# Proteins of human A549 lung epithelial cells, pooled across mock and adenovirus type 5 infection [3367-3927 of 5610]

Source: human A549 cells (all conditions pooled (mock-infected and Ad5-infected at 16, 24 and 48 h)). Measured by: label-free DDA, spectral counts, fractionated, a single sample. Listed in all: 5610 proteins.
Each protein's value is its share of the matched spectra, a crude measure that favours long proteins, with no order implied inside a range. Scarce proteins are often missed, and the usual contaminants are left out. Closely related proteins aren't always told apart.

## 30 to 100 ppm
AAMP (Angio-associated migratory cell protein); ABCB10 (ATP-binding cassette sub-family B member 10, mitochondrial); ABCB8 (Mitochondrial potassium channel ATP-binding subunit); ABI1 (Abl interactor 1); ACP2 (Lysosomal acid phosphatase); ALDOC (Fructose-bisphosphate aldolase C); ANAPC16 (Anaphase-promoting complex subunit 16); ANGEL2 (Protein angel homolog 2); APP (Amyloid-beta precursor protein); ARFGAP1 (ADP-ribosylation factor GTPase-activating protein 1); ARFGAP2 (ADP-ribosylation factor GTPase-activating protein 2); ARMC1 (Armadillo repeat-containing protein 1); ARMT1 (Damage-control phosphatase ARMT1); ARSL (Arylsulfatase L).
ATG16L1 (Autophagy-related protein 16-1); ATP2C1 (Calcium-transporting ATPase type 2C member 1); ATP7A (Copper-transporting ATPase 1); BAG4 (BAG family molecular chaperone regulator 4); BICD2 (Protein bicaudal D homolog 2); BRD8 (Bromodomain-containing protein 8); C11orf68 (UPF0696 protein C11orf68); CAVIN3 (Caveolae-associated protein 3); CBFB (Core-binding factor subunit beta); CBR3 (Carbonyl reductase [NADPH] 3); CCDC12 (Coiled-coil domain-containing protein 12); CCNL1 (Cyclin-L1); CD99 (CD99 antigen); CDC26 (Anaphase-promoting complex subunit CDC26).
CDC42EP4 (Cdc42 effector protein 4); CDK13 (Cyclin-dependent kinase 13); CDK7 (Cyclin-dependent kinase 7); CENPH (Centromere protein H); CEP72 (Centrosomal protein of 72 kDa); CERT1 (Ceramide transfer protein); CGGBP1 (CGG triplet repeat-binding protein 1); CHCHD5 (Coiled-coil-helix-coiled-coil-helix domain-containing protein 5); CHD2 (Chromodomain-helicase-DNA-binding protein 2); CHMP4A (Charged multivesicular body protein 4a); CIAO2B (Cytosolic iron-sulfur assembly component 2B); CMBL (Carboxymethylenebutenolidase homolog); CMC1 (COX assembly mitochondrial protein homolog); COG6 (Conserved oligomeric Golgi complex subunit 6).
COMMD3 (COMM domain-containing protein 3); COMMD4 (COMM domain-containing protein 4); COQ5 (2-methoxy-6-polyprenyl-1,4-benzoquinol methylase, mitochondrial); D2HGDH (D-2-hydroxyglutarate dehydrogenase, mitochondrial); DAD1 (Dolichyl-diphosphooligosaccharide--protein glycosyltransferase subunit DAD1); DAG1 (Dystroglycan 1); DCTN5 (Dynactin subunit 5); DDX28 (Probable ATP-dependent RNA helicase DDX28); DHRS7B (Dehydrogenase/reductase SDR family member 7B); DHRSX (Polyprenol dehydrogenase); DHTKD1 (2-oxoadipate dehydrogenase complex component E1); DMAP1 (DNA methyltransferase 1-associated protein 1); DPH5 (Diphthine methyl ester synthase); DPP7 (Dipeptidyl peptidase 2).
EFR3A (Protein EFR3 homolog A); ELMOD2 (ELMO domain-containing protein 2); ENDOG (Endonuclease G, mitochondrial); ENOPH1 (Enolase-phosphatase E1); ERCC4 (DNA repair endonuclease XPF); EXOC6B (Exocyst complex component 6B); EXOC8 (Exocyst complex component 8); FHOD1 (FH1/FH2 domain-containing protein 1); FLNC (Filamin-C); FNDC3B (Fibronectin type III domain-containing protein 3B); G6PC3 (Glucose-6-phosphatase 3); GATB (Glutamyl-tRNA(Gln) amidotransferase subunit B, mitochondrial); GATC (Glutamyl-tRNA(Gln) amidotransferase subunit C, mitochondrial); GCSH (Glycine cleavage system H protein, mitochondrial).
GEMIN6 (Gem-associated protein 6); GFM2 (Ribosome-releasing factor 2, mitochondrial); GGT1 (Glutathione hydrolase 1 proenzyme); GLMN (Glomulin); GNAQ (Guanine nucleotide-binding protein G(q) subunit alpha); GON7 (EKC/KEOPS complex subunit GON7); GPATCH8 (G patch domain-containing protein 8); GPHN (Gephyrin); GPN1 (GPN-loop GTPase 1); GSTZ1 (Maleylacetoacetate isomerase); GTF2H3 (General transcription factor IIH subunit 3); GTF2H4 (General transcription factor IIH subunit 4); H2BC26 (Histone H2B type 3-B); HBS1L (HBS1-like protein).
HS2ST1 (Heparan sulfate 2-O-sulfotransferase 1); HTRA2 (Serine protease HTRA2, mitochondrial); HTT (Huntingtin); IKBKB (Inhibitor of nuclear factor kappa-B kinase subunit beta); IQGAP3 (Ras GTPase-activating-like protein IQGAP3); IRAK1 (Interleukin-1 receptor-associated kinase 1); IRF2BP1 (Interferon regulatory factor 2-binding protein 1); ITCH (E3 ubiquitin-protein ligase Itchy homolog); KIF13B (Kinesin-like protein KIF13B); KIF14 (Kinesin-like protein KIF14); L3HYPDH (Trans-3-hydroxy-L-proline dehydratase); LANCL2 (LanC-like protein 2); LGMN (Legumain); MALSU1 (Mitochondrial assembly of ribosomal large subunit protein 1).
MFN1 (Mitofusin-1); MOB1B (MOB kinase activator 1B); MORC2 (ATPase MORC2); MPG (DNA-3-methyladenine glycosylase); MTCL1 (Microtubule cross-linking factor 1); MXRA7 (Matrix-remodeling-associated protein 7); MYO1D (Unconventional myosin-Id); NACC1 (Nucleus accumbens-associated protein 1); NCBP3 (Nuclear cap-binding protein subunit 3); NDRG3 (Protein NDRG3); NDUFC2 (NADH dehydrogenase [ubiquinone] 1 subunit C2); NECTIN2 (Nectin-2); NEK9 (Serine/threonine-protein kinase Nek9); NFYB (Nuclear transcription factor Y subunit beta).
NIF3L1 (NIF3-like protein 1); NT5C3A (Cytosolic 5'-nucleotidase 3A); NT5DC2 (5'-nucleotidase domain-containing protein 2); NUDCD2 (NudC domain-containing protein 2); NUDCD3 (NudC domain-containing protein 3); ORC1 (Origin recognition complex subunit 1); PARP14 (Protein mono-ADP-ribosyltransferase PARP14); PARVB (Beta-parvin); PATJ (InaD-like protein); PCLAF (PCNA-associated factor); PDIA5 (Protein disulfide-isomerase A5); PDRG1 (p53 and DNA damage-regulated protein 1); PHAX (Phosphorylated adapter RNA export protein); PLK1 (Serine/threonine-protein kinase PLK1).
POGLUT1 (Protein O-glucosyltransferase 1); POLR2J (DNA-directed RNA polymerase II subunit RPB11-a); PPOX (Protoporphyrinogen oxidase); PPP2CA (Serine/threonine-protein phosphatase 2A catalytic subunit alpha isoform); PRCC (Proline-rich protein PRCC); PRPF38B (Pre-mRNA-splicing factor 38B); PSMG4 (Proteasome assembly chaperone 4); PTGR2 (Prostaglandin reductase 2); PTPMT1 (Phosphatidylglycerophosphatase and protein-tyrosine phosphatase 1); PUM2 (Pumilio homolog 2); QSER1 (Glutamine and serine-rich protein 1); RAP1A (Ras-related protein Rap-1A); RBM7 (RNA-binding protein 7); RHOT1 (Mitochondrial Rho GTPase 1).
RIDA (2-iminobutanoate/2-iminopropanoate deaminase); RNPC3 (RNA-binding region-containing protein 3); ROCK1 (Rho-associated protein kinase 1); RPE (Ribulose-phosphate 3-epimerase); RPP38 (Ribonuclease P protein subunit p38); RPS19BP1 (Active regulator of SIRT1); RPS4Y1 (Small ribosomal subunit protein eS4, Y isoform 1); RTN4IP1 (NAD(P)H oxidoreductase RTN4IP1, mitochondrial); S100P (Protein S100-P); SCAF1 (Splicing factor, arginine/serine-rich 19); SEC24D (Protein transport protein Sec24D); SENP1 (Sentrin-specific protease 1); SERPINE1 (Plasminogen activator inhibitor 1); SFSWAP (Splicing factor, suppressor of white-apricot homolog).
SFXN4 (Sideroflexin-4); SH3GLB1 (Endophilin-B1); SHC1 (SHC-transforming protein 1); SLC25A32 (Solute carrier family 25 member 32); SLC25A4 (ADP/ATP translocase 1); SLC25A40 (Mitochondrial glutathione transporter SLC25A40); SLC30A1 (Proton-coupled zinc antiporter SLC30A1); SLC6A6 (Sodium- and chloride-dependent taurine transporter); SLC7A1 (High affinity cationic amino acid transporter 1); SLX9 (Ribosome biogenesis protein SLX9 homolog); SNX4 (Sorting nexin-4); SPAST (Spastin); SPECC1L (Cytospin-A); SRA1 (Steroid receptor RNA activator 1).
SRFBP1 (Serum response factor-binding protein 1); SRGAP1 (SLIT-ROBO Rho GTPase-activating protein 1); STXBP1 (Syntaxin-binding protein 1); TAF5 (Transcription initiation factor TFIID subunit 5); TAGLN (Transgelin); TARS2 (Threonine--tRNA ligase, mitochondrial); TBC1D9B (TBC1 domain family member 9B); TDRKH (Tudor and KH domain-containing protein); TFIP11 (Tuftelin-interacting protein 11); THOC7 (THO complex subunit 7); TIMM17A (Mitochondrial import inner membrane translocase subunit Tim17-A); TM9SF1 (Transmembrane 9 superfamily member 1); TMA16 (Translation machinery-associated protein 16); TMED5 (Transmembrane emp24 domain-containing protein 5).
TMEM161A (Transmembrane protein 161A); TMEM201 (Transmembrane protein 201); TMEM245 (Transmembrane protein 245); TRIO (Triple functional domain protein); TRMT61B (tRNA (adenine(58)-N(1))-methyltransferase, mitochondrial); TTC19 (Tetratricopeptide repeat protein 19, mitochondrial); TVP23B (Golgi apparatus membrane protein TVP23 homolog B); UBAP1 (Ubiquitin-associated protein 1); UBL4A (Ubiquitin-like protein 4A); UBL7 (Ubiquitin-like protein 7); UBQLN2 (Ubiquilin-2); UBQLN4 (Ubiquilin-4); UBR2 (E3 ubiquitin-protein ligase UBR2); UBR7 (Putative E3 ubiquitin-protein ligase UBR7).
UBXN7 (UBX domain-containing protein 7); UFC1 (Ubiquitin-fold modifier-conjugating enzyme 1); UHRF2 (E3 ubiquitin-protein ligase UHRF2); USP22 (Ubiquitin carboxyl-terminal hydrolase 22); VAMP8 (Vesicle-associated membrane protein 8); VIPAS39 (Spermatogenesis-defective protein 39 homolog); VPS11 (Vacuolar protein sorting-associated protein 11 homolog); VPS25 (Vacuolar protein-sorting-associated protein 25); VPS33A (Vacuolar protein sorting-associated protein 33A); VPS33B (Vacuolar protein sorting-associated protein 33B); VPS51 (Vacuolar protein sorting-associated protein 51 homolog); WASHC3 (WASH complex subunit 3); WDR81 (WD repeat-containing protein 81); XIAP (E3 ubiquitin-protein ligase XIAP).
XPO4 (Exportin-4); ZNF618 (Zinc finger protein 618); ZNFX1 (NFX1-type zinc finger-containing protein 1).

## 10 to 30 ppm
AAK1 (AP2-associated protein kinase 1); ABTB3 (Ankyrin repeat- and BTB/POZ domain-containing protein 3); ACTR1B (Beta-centractin); ADISSP (Adipose-secreted signaling protein); AFG2B (ATPase family gene 2 protein homolog B); AGL (Glycogen debranching enzyme); ALDH6A1 (Methylmalonate-semialdehyde/malonate-semialdehyde dehydrogenase [acylating], mitochondrial); ALG8 (Dolichyl pyrophosphate Glc1Man9GlcNAc2 alpha-1,3-glucosyltransferase); AMFR (E3 ubiquitin-protein ligase AMFR); ANO10 (Anoctamin-10); AP3S1 (AP-3 complex subunit sigma-1); APIP (Methylthioribulose-1-phosphate dehydratase); APOBEC3B (DNA dC->dU-editing enzyme APOBEC-3B); APPL1 (DCC-interacting protein 13-alpha); ARID1B (AT-rich interactive domain-containing protein 1B); ARK2N (Protein ARK2N); ARL8A (ADP-ribosylation factor-like protein 8A); ARMC6 (Armadillo repeat-containing protein 6); ARMH3 (Armadillo-like helical domain-containing protein 3); ATG4B (Cysteine protease ATG4B); ATL1 (Atlastin-1); ATP13A3 (Polyamine-transporting ATPase 13A3).
ATP6V1D (V-type proton ATPase subunit D); B3GAT3 (Galactosylgalactosylxylosylprotein 3-beta-glucuronosyltransferase 3); BACC1 (BPTF-associated chromatin complex component 1); BCAR1 (Breast cancer anti-estrogen resistance protein 1); BLOC1S2 (Biogenesis of lysosome-related organelles complex 1 subunit 2); BNIP2 (BCL2/adenovirus E1B 19 kDa protein-interacting protein 2); BPHL (Serine hydrolase BPHL); BUD23 (18S rRNA (guanine-N(7))-methyltransferase); C11orf54 (Ester hydrolase C11orf54); C1D (Nuclear nucleic acid-binding protein C1D); CANT1 (Soluble calcium-activated nucleotidase 1); CAP2 (Adenylyl cyclase-associated protein 2); CASP6 (Caspase-6); CASTOR2 (Cytosolic arginine sensor for mTORC1 subunit 2); CC2D1A (Coiled-coil and C2 domain-containing protein 1A); CCDC88A (Girdin); CCNT1 (Cyclin-T1); CD55 (Complement decay-accelerating factor); CD58 (Lymphocyte function-associated antigen 3); CDC123 (Translation initiation factor eIF2 assembly protein); CDK2AP1 (Cyclin-dependent kinase 2-associated protein 1); CDKAL1 (Threonylcarbamoyladenosine tRNA methylthiotransferase).
CENPX (Centromere protein X); CHCHD6 (MICOS complex subunit MIC25); CHUK (Inhibitor of nuclear factor kappa-B kinase subunit alpha); CHURC1 (Protein Churchill); CIAO2A (Cytosolic iron-sulfur assembly component 2A); CISD3 (CDGSH iron-sulfur domain-containing protein 3, mitochondrial); CKS1B (Cyclin-dependent kinases regulatory subunit 1); CLK3 (Dual specificity protein kinase CLK3); CLN3 (Battenin); CLP1 (Polyribonucleotide 5'-hydroxyl-kinase Clp1); CMTR1 (Cap-specific mRNA (nucleoside-2'-O-)-methyltransferase 1); CNOT2 (CCR4-NOT transcription complex subunit 2); COMMD9 (COMM domain-containing protein 9); COQ6 (Ubiquinone biosynthesis monooxygenase COQ6, mitochondrial); CSNK1G1 (Casein kinase I isoform gamma-1); CSRP2 (Cysteine and glycine-rich protein 2); CSTB (Cystatin-B); CXADR (Coxsackievirus and adenovirus receptor); DCTD (Deoxycytidylate deaminase); DCTN6 (Dynactin subunit 6); DDAH2 (Putative hydrolase DDAH2); DENND10 (DENN domain-containing protein 10).
DGCR8 (Microprocessor complex subunit DGCR8); DHX32 (Putative pre-mRNA-splicing factor ATP-dependent RNA helicase DHX32); DLG5 (Disks large homolog 5); DNTTIP1 (Deoxynucleotidyltransferase terminal-interacting protein 1); DOHH (Deoxyhypusine hydroxylase); DOLPP1 (Dolichyldiphosphatase 1); DPF2 (Zinc finger protein ubi-d4); DPM3 (Dolichol-phosphate mannosyltransferase subunit 3); DSN1 (Kinetochore-associated protein DSN1 homolog); DTD1 (D-aminoacyl-tRNA deacylase 1); DTX2 (Probable E3 ubiquitin-protein ligase DTX2); DUS2 (tRNA-dihydrouridine(20) synthase [NAD(P)+]-like); DUS3L (tRNA-dihydrouridine(47) synthase [NAD(P)(+)]-like); DUSP23 (Dual specificity protein phosphatase 23); DYNLL2 (Dynein light chain 2, cytoplasmic); EHMT2 (Histone-lysine N-methyltransferase EHMT2); ELMO2 (Engulfment and cell motility protein 2); EMC7 (Endoplasmic reticulum membrane protein complex subunit 7); EXOC1 (Exocyst complex component 1); EXOC2 (Exocyst complex component 2); EXOC6 (Exocyst complex component 6); FAM107B (Protein FAM107B).
FARP1 (FERM, ARHGEF and pleckstrin domain-containing protein 1); FAT1 (Protocadherin Fat 1); FBXL18 (F-box/LRR-repeat protein 18); FBXO6 (F-box only protein 6); FBXW11 (F-box/WD repeat-containing protein 11); FERMT1 (Fermitin family homolog 1); FHIP2A (FHF complex subunit HOOK interacting protein 2A); FIBP (Acidic fibroblast growth factor intracellular-binding protein); FMNL1 (Formin-like protein 1); FOSL2 (Fos-related antigen 2); FOXRED1 (FAD-dependent oxidoreductase domain-containing protein 1); FUCA2 (Plasma alpha-L-fucosidase); FYCO1 (FYVE and coiled-coil domain-containing protein 1); GADD45GIP1 (Large ribosomal subunit protein mL64); GALNS (N-acetylgalactosamine-6-sulfatase); GALNT10 (Polypeptide N-acetylgalactosaminyltransferase 10); GAN (Gigaxonin); GDE1 (Glycerophosphodiester phosphodiesterase 1); GFPT2 (Glutamine--fructose-6-phosphate aminotransferase [isomerizing] 2); GHDC (GH3 domain-containing protein); GHITM (Growth hormone-inducible transmembrane protein); GIT2 (ARF GTPase-activating protein GIT2).
GLCE (D-glucuronyl C5-epimerase); GLRX2 (Glutaredoxin-2, mitochondrial); GLTP (Glycolipid transfer protein); GMPR2 (GMP reductase 2); GNG5 (Guanine nucleotide-binding protein G(I)/G(S)/G(O) subunit gamma-5); GPD1L (Glycerol-3-phosphate dehydrogenase 1-like protein); GPR89B (Golgi pH regulator B); GPX8 (Probable glutathione peroxidase 8); GRAMD1B (Protein Aster-B); GRN (Progranulin); GTF2A1 (Transcription initiation factor IIA subunit 1); GTF2H2C (General transcription factor IIH subunit 2-like protein); HAUS7 (HAUS augmin-like complex subunit 7); HAX1 (HCLS1-associated protein X-1); HDDC2 (5'-deoxynucleotidase HDDC2); HERC2 (E3 ubiquitin-protein ligase HERC2); HSF1 (Heat shock factor protein 1); ICE2 (Little elongation complex subunit 2); IER3IP1 (Immediate early response 3-interacting protein 1); IFRD2 (Interferon-related developmental regulator 2); IFT25 (Intraflagellar transport protein 25 homolog); IGFBP4 (Insulin-like growth factor-binding protein 4).
IGSF3 (Immunoglobulin superfamily member 3); IMUP (Immortalization up-regulated protein); INTS7 (Integrator complex subunit 7); IVD (Isovaleryl-CoA dehydrogenase, mitochondrial); KANSL3 (KAT8 regulatory NSL complex subunit 3); KAT7 (Histone acetyltransferase KAT7); KDELR2 (ER lumen protein-retaining receptor 2); KIAA2013 (Uncharacterized protein KIAA2013); KIF16B (Kinesin-like protein KIF16B); KIN (DNA/RNA-binding protein KIN17); LANCL1 (Glutathione S-transferase LANCL1); LDLR (Low-density lipoprotein receptor); LPIN1 (Phosphatidate phosphatase LPIN1); LRRC8C (Volume-regulated anion channel subunit LRRC8C); LYPLAL1 (Lysophospholipase-like protein 1); MAD2L1 (Mitotic spindle assembly checkpoint protein MAD2A); MAN2B1 (Lysosomal alpha-mannosidase); MAP2K4 (Dual specificity mitogen-activated protein kinase kinase 4); MAPK14 (Mitogen-activated protein kinase 14); MAPRE2 (Microtubule-associated protein RP/EB family member 2); MDP1 (Magnesium-dependent phosphatase 1); MED19 (Mediator of RNA polymerase II transcription subunit 19).
MEN1 (Menin); MFAP1 (Microfibrillar-associated protein 1); MGST2 (Microsomal glutathione S-transferase 2); MICAL2 ([F-actin]-monooxygenase MICAL2); MMTAG2 (Multiple myeloma tumor-associated protein 2); MPDZ (Multiple PDZ domain protein); MRGBP (MRG/MORF4L-binding protein); MRM1 (rRNA methyltransferase 1, mitochondrial); MRPL23 (Large ribosomal subunit protein uL23m); MRPL30 (Large ribosomal subunit protein uL30m); MRPL54 (Large ribosomal subunit protein mL54); MRPS14 (Small ribosomal subunit protein uS14m); MRPS21 (Small ribosomal subunit protein bS21m); MRPS33 (Small ribosomal subunit protein mS33); MSI2 (RNA-binding protein Musashi homolog 2); MT-CO1 (Cytochrome c oxidase subunit 1); MT-ND1 (NADH-ubiquinone oxidoreductase chain 1); MTA3 (Metastasis-associated protein MTA3); MTARC1 (Mitochondrial amidoxime-reducing component 1); MYCBP2 (E3 ubiquitin-protein ligase MYCBP2); MYLK (Myosin light chain kinase, smooth muscle); NAA16 (N-alpha-acetyltransferase 16, NatA auxiliary subunit).
NAA20 (N-alpha-acetyltransferase 20); NAA38 (N-alpha-acetyltransferase 38, NatC auxiliary subunit); NBEAL2 (Neurobeachin-like protein 2); NDUFB4 (NADH dehydrogenase [ubiquinone] 1 beta subcomplex subunit 4); NDUFB7 (NADH dehydrogenase [ubiquinone] 1 beta subcomplex subunit 7); NEPRO (Nucleolus and neural progenitor protein); NFKB1 (Nuclear factor NF-kappa-B p105 subunit); NFKB2 (Nuclear factor NF-kappa-B p100 subunit); NIPBL (Nipped-B-like protein); NPEPL1 (Probable aminopeptidase NPEPL1); NRDE2 (Nuclear exosome regulator NRDE2); NSL1 (Kinetochore-associated protein NSL1 homolog); NSMCE2 (E3 SUMO-protein ligase NSE2); NSRP1 (Nuclear speckle splicing regulatory protein 1); NUDT2 (Bis(5'-nucleosyl)-tetraphosphatase [asymmetrical]); OTUD4 (OTU domain-containing protein 4); P3H4 (Endoplasmic reticulum protein SC65); PALM2AKAP2 (PALM2-AKAP2 fusion protein); PAM16 (Mitochondrial import inner membrane translocase subunit TIM16); PARP2 (Poly [ADP-ribose] polymerase 2); PAXIP1 (PAX-interacting protein 1); PDE4D (3',5'-cyclic-AMP phosphodiesterase 4D).
PDE4DIP (Myomegalin); PEX19 (Peroxisomal biogenesis factor 19); PHRF1 (PHD and RING finger domain-containing protein 1); PIEZO1 (Piezo-type mechanosensitive ion channel component 1); PIK3C3 (Phosphatidylinositol 3-kinase catalytic subunit type 3); PKP2 (Plakophilin-2); PLA2G4A (Cytosolic phospholipase A2); PLBD2 (Putative phospholipase B-like 2); PLP2 (Proteolipid protein 2); PNMA2 (Paraneoplastic antigen Ma2); PNPLA4 (Patatin-like phospholipase domain-containing protein 4); POMK (Protein O-mannose kinase); POP4 (Ribonuclease P protein subunit p29); POP7 (Ribonuclease P protein subunit p20); PPIL3 (Peptidyl-prolyl cis-trans isomerase-like 3); PPP1R13L (RelA-associated inhibitor); PPP1R18 (Phostensin); PPP2R1B (Serine/threonine-protein phosphatase 2A 65 kDa regulatory subunit A beta isoform); PPP4R3B (Serine/threonine-protein phosphatase 4 regulatory subunit 3B); PREPL (Prolyl endopeptidase-like); PRRC2A (Protein PRRC2A); PSEN1 (Presenilin-1).
PTDSS2 (Phosphatidylserine synthase 2); PTGFRN (Prostaglandin F2 receptor negative regulator); PTPN2 (Tyrosine-protein phosphatase non-receptor type 2); PURB (Transcriptional regulator protein Pur-beta); QTRT1 (Queuine tRNA-ribosyltransferase catalytic subunit 1); RAB12 (Ras-related protein Rab-12); RAB22A (Ras-related protein Rab-22A); RAB27B (Ras-related protein Rab-27B); RAB4A (Ras-related protein Rab-4A); RALGAPB (Ral GTPase-activating protein subunit beta); RAP2C (Ras-related protein Rap-2c); RBM6 (RNA-binding protein 6); RBX1 (E3 ubiquitin-protein ligase RBX1); RDH10 (Retinol dehydrogenase 10); RELCH (RAB11-binding protein RELCH); RETREG3 (Reticulophagy regulator 3); RILPL1 (RILP-like protein 1); RLIG1 (RNA ligase 1); RNGTT (mRNA-capping enzyme); RPP14 (Ribonuclease P protein subunit p14); RPUSD2 (Pseudouridylate synthase RPUSD2); RRAGC (Ras-related GTP-binding protein C).
RSPRY1 (RING finger and SPRY domain-containing protein 1); SAP30BP (SAP30-binding protein); SCAF8 (SR-related and CTD-associated factor 8); SCAMP1 (Secretory carrier-associated membrane protein 1); SCLY (Selenocysteine lyase); SCOC (Short coiled-coil protein); SCRN3 (Secernin-3); SCYL3 (Protein-associating with the carboxyl-terminal domain of ezrin); SEC61B (Protein transport protein Sec61 subunit beta); SH3PXD2B (SH3 and PX domain-containing protein 2B); SIGMAR1 (Sigma non-opioid intracellular receptor 1); SIRT1 (NAD-dependent protein deacetylase sirtuin-1); SIRT3 (NAD-dependent protein deacetylase sirtuin-3, mitochondrial); SKA3 (Spindle and kinetochore-associated protein 3); SLC25A35 (Solute carrier family 25 member 35); SLC29A1 (Equilibrative nucleoside transporter 1); SLC35A4 (SLC35A4 upstream open reading frame protein); SLC35B2 (Adenosine 3'-phospho 5'-phosphosulfate transporter 1); SLC35F2 (Solute carrier family 35 member F2); SLC39A14 (Metal cation symporter ZIP14); SLC44A1 (Choline transporter-like protein 1); SLC5A3 (Sodium/myo-inositol cotransporter).
SLU7 (Pre-mRNA-splicing factor SLU7); SMG6 (Telomerase-binding protein EST1A); SNAP29 (Synaptosomal-associated protein 29); SPART (Spartin); SPC24 (Kinetochore protein Spc24); SPINT2 (Kunitz-type protease inhibitor 2); SPOUT1 (28S rRNA (uridine-N(3))-methyltransferase); SPPL2A (Signal peptide peptidase-like 2A); SPTBN2 (Spectrin beta chain, non-erythrocytic 2); SQLE (Squalene monooxygenase); SRR (Serine racemase); STAM2 (Signal transducing adapter molecule 2); STAMBP (STAM-binding protein); STEAP3 (Metalloreductase STEAP3); STEEP1 (STING ER exit protein); STK3 (Serine/threonine-protein kinase 3); STRA6 (Receptor for retinol uptake STRA6); STRIP1 (Striatin-interacting protein 1); STRN4 (Striatin-4); STX10 (Syntaxin-10); STX17 (Syntaxin-17); SUPT4H1 (Transcription elongation factor SPT4).
TARBP1 (tRNA (guanosine(18)-2'-O)-methyltransferase TARBP1); TAX1BP3 (Tax1-binding protein 3); TBC1D24 (TBC1 domain family member 24); TBC1D4 (TBC1 domain family member 4); TCEAL1 (Transcription elongation factor A protein-like 1); TCP11L1 (T-complex protein 11-like protein 1); TEAD1 (Transcriptional enhancer factor TEF-1); TENT4B (Terminal nucleotidyltransferase 4B); TGOLN2 (Trans-Golgi network integral membrane protein 2); THEM4 (Acyl-coenzyme A thioesterase THEM4); TLCD1 (TLC domain-containing protein 1); TMED3 (Transmembrane emp24 domain-containing protein 3); TMED4 (Transmembrane emp24 domain-containing protein 4); TMEM167A (Protein kish-A); TMEM256 (Transmembrane protein 256); TMEM41A (Transmembrane protein 41A); TMT1B (Thiol S-methyltransferase TMT1B); TNPO2 (Transportin-2); TOM1 (Target of Myb1 membrane trafficking protein); TOP3A (DNA topoisomerase 3-alpha); TRAPPC3 (Trafficking protein particle complex subunit 3); TRAPPC8 (Trafficking protein particle complex subunit 8).
TRIOBP (TRIO and F-actin-binding protein); TRIP10 (Cdc42-interacting protein 4); TRUB2 (Pseudouridylate synthase TRUB2, mitochondrial); TSEN34 (tRNA-splicing endonuclease subunit Sen34); TSPAN15 (Tetraspanin-15); TTC4 (Tetratricopeptide repeat protein 4); TUBGCP3 (Gamma-tubulin complex component 3); TUT7 (Terminal uridylyltransferase 7); TYMP (Thymidine phosphorylase); UBASH3B (Ubiquitin-associated and SH3 domain-containing protein B); UBE2E1 (Ubiquitin-conjugating enzyme E2 E1); UBE2V2 (Ubiquitin-conjugating enzyme E2 variant 2); UBL5 (Ubiquitin-like protein 5); UFM1 (Ubiquitin-fold modifier 1); UFSP2 (Ufm1-specific protease 2); UQCC1 (Ubiquinol-cytochrome c reductase complex assembly factor 1); UXT (Protein UXT); VEZF1 (Vascular endothelial zinc finger 1); VKORC1L1 (Vitamin K epoxide reductase complex subunit 1-like protein 1); VPS16 (Vacuolar protein sorting-associated protein 16 homolog); VPS36 (Vacuolar protein-sorting-associated protein 36); VPS37A (Vacuolar protein sorting-associated protein 37A).
VPS52 (Vacuolar protein sorting-associated protein 52 homolog); VTI1A (Vesicle transport through interaction with t-SNAREs homolog 1A); WDR44 (WD repeat-containing protein 44); WDR45B (WD repeat domain phosphoinositide-interacting protein 3); WDR6 (tRNA (34-2'-O)-methyltransferase regulator WDR6); XRN1 (5'-3' exoribonuclease 1); YTHDF2 (YTH domain-containing family protein 2); ZBTB7A (Zinc finger and BTB domain-containing protein 7A); ZC3H7A (Zinc finger CCCH domain-containing protein 7A); ZC3H8 (Zinc finger CCCH domain-containing protein 8); ZFC3H1 (Zinc finger C3H1 domain-containing protein); ZFYVE16 (Zinc finger FYVE domain-containing protein 16); ZMYM3 (Zinc finger MYM-type protein 3); ZNF143 (Zinc finger protein 143); ZNF281 (Zinc finger protein 281); ZNF346 (Zinc finger protein 346); ZNF830 (Zinc finger protein 830); ZPR1 (Zinc finger protein ZPR1).